Proteins co-purifying with CD3ζ in mouse OT-I T cells 30 s after low-affinity G4 pMHC tetramer stimulation

SIIGFEKL (G4) is a low-affinity altered ligand for the OT-I TCR. It was used here at 300 nM as an H-2Kb tetramer, a higher concentration than the stronger ligands, to give comparable receptor engagement. Expanded OT-I CD8+ T cells carrying One-Strep-tagged CD3ζ were stimulated for 30 seconds. Strep-Tactin purifications were compared with those from untagged cells.

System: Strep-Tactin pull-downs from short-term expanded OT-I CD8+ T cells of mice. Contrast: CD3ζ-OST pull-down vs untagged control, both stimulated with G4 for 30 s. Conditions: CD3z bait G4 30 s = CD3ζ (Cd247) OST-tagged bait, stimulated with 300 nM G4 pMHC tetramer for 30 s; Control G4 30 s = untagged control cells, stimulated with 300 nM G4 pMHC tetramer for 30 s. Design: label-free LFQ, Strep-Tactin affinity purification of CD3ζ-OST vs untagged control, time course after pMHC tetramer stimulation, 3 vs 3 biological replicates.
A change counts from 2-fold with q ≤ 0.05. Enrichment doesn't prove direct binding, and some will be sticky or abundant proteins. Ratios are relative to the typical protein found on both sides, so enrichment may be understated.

Of 1592 proteins tested, 15 were enriched.

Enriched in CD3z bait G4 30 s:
Gene name,Protein name,Fold change,Consistent replicates
Cd247,T-cell surface glycoprotein CD3 zeta chain,2300x,3/3
Cd3g,T-cell surface glycoprotein CD3 gamma chain,970x,3/3
Trbv12-1,"T cell receptor beta, variable 12-1",940x,3/3
Zap70,Tyrosine-protein kinase ZAP-70,570x,3/3
Cd3e,T-cell surface glycoprotein CD3 epsilon chain,410x,3/3
Trbc2,T-cell receptor beta-2 chain C region,220x,3/3
Trac,T-cell receptor alpha chain constant,220x,3/3
Cd3d,T-cell surface glycoprotein CD3 delta chain,150x,3/3
Cd6,T-cell differentiation antigen CD6,75x,3/3
Usp9x,Ubiquitin carboxyl-terminal hydrolase 9X,11x,3/3
Copb1,Coatomer subunit beta,9x,3/3
Cand1,Cullin-associated NEDD8-dissociated protein 1,6x,3/3

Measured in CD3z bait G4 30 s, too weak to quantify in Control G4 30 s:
Gene,Description,Replicates detected
Trav14n-2,T cell receptor alpha variable 14D-2,3/3
Ppil2,RING-type E3 ubiquitin-protein ligase PPIL2,3/3
Fcer1g,High affinity immunoglobulin epsilon receptor subunit gamma,3/3

ZAP-70 co-purifies strongly (about 570-fold) with the TCR–CD3 chains, so association of ZAP-70 with the receptor is readily seen with this weak ligand. CD6, Usp9x and coatomer subunit Copb1 are also enriched. FcεRIγ (Fcer1g), a CD3ζ-related chain that can pair with it in some T cells, is detected only in the tagged purifications.